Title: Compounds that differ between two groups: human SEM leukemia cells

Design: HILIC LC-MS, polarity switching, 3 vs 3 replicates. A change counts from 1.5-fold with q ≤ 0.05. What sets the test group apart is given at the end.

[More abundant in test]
molecule	factor	replicates_agreeing
Cytidine	24-fold	3/3
3-Methyl-2-oxovaleric acid	5.2-fold	3/3
2-Oxoglutaric acid	4.9-fold	3/3
Phosphoenolpyruvic acid	3.9-fold	3/3
UDP-GlcNAc	3.2-fold	3/3
cis-Aconitic acid	2.8-fold	3/3
UTP	2.6-fold	3/3
Argininosuccinic acid	2.6-fold	3/3
Citric acid	2.4-fold	3/3
UMP	2.4-fold	3/3
UDP	2.3-fold	3/3
3-Phosphoglyceric acid	2.2-fold	3/3
CMP	2.1-fold	3/3
CTP	2.1-fold	3/3
CDP	2-fold	3/3
Fumaric acid	1.9-fold	3/3
Aspartic acid	1.8-fold	3/3
Alanine	1.6-fold	3/3
Cystathionine	1.6-fold	3/3
Sarcosine	1.6-fold	3/3
Lactic acid	1.6-fold	3/3

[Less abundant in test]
metabolite	factor	replicates_agreeing
Dihydroorotic acid	14-fold	3/3
Ureidosuccinic acid	7.7-fold	3/3
Sedoheptulose 7-phosphate	6-fold	3/3
IMP	5.4-fold	3/3
Glycerol 3-phosphate	4.1-fold	3/3
Phosphoethanolamine	3.8-fold	3/3
Fructose 6-phosphate or Glucose 1-phosphate	3-fold	3/3
Carnitine	1.8-fold	3/3
GDP	1.6-fold	3/3
Phosphocreatine	1.6-fold	3/3
GMP	1.6-fold	3/3
Glucose 6-phosphate	1.5-fold	3/3

What differed: pyruvate and uridine supplementation vs none, both with 50 uM BCS. SEM leukemia cells were kept for two weeks under copper chelation with 50 µM BCS, with or without 1 mM pyruvate and 400 µM uridine. Pyruvate lets cells regenerate NAD+ through lactate production when respiration is impaired. Uridine supplies pyrimidines through salvage, bypassing the respiration-dependent dihydroorotate dehydrogenase step.

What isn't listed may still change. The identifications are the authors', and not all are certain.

Dihydroorotic acid and ureidosuccinic acid fall about 14-fold and 8-fold, reversing their build-up under chelation. Pyrimidine nucleotides (UMP, UTP, CMP, CTP) and aspartic acid rise. Cytidine rises more than twentyfold, likely derived from the supplied uridine.